== Red blood cell metabolites in saline-infused mice after 8 Gy caesium-137 irradiation versus no irradiation (negative mode) ==

Mice given saline infusions, the control arm of an iron-overload study, received 8 Gy of caesium-137 irradiation in two fractions three hours apart. Red blood cells collected four days later are compared with those of saline-infused mice that were not irradiated. This dose severely damages the bone marrow and suppresses new red cell production.

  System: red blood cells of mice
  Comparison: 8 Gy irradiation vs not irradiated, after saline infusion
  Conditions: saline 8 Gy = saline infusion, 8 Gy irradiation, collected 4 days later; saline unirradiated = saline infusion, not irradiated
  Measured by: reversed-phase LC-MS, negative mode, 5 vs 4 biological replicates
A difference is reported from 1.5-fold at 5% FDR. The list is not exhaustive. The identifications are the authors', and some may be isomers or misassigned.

Of 94 compounds compared, 4 were higher and 5 lower in “saline 8 Gy” than in “saline unirradiated”.

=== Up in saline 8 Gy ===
  AMP — 1.9x, 5/5 agree
  Docosahexaenoic acid — 1.6x, 5/5 agree
  Phosphocreatine — 1.5x, 5/5 agree
  Arachidonic acid — 1.5x, 5/5 agree

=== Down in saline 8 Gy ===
  3-Sulfocatechol — 2.3x, 5/5 agree
  Phosphoethanolamine — 2x, 5/5 agree
  UTP — 1.9x, 5/5 agree
  N-Acetylneuraminic acid — 1.8x, 5/5 agree
  N-Succinyl-glutamate 5-semialdehyde — 1.6x, 5/5 agree

The remark says marrow output stops. Replace that wording with 'falls'.
AMP and phosphocreatine are higher after irradiation, together with the polyunsaturated fatty acids docosahexaenoic and arachidonic acid. UTP, phosphoethanolamine and N-acetylneuraminate, a sialic acid, are lower. The red cell population may shift toward older cells once marrow output falls, and this may contribute to these changes.